# NUP205 – Nucleoporin 205 in Macaca fascicularis

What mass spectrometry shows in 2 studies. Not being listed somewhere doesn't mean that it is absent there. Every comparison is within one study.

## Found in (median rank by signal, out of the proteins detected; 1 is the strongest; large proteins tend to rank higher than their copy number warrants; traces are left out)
sperm	#970 of 1500 (1 study)
cerebral cortex	#2500 of 5300 (1 study)
spinal cord	#3500 of 5200 (1 study)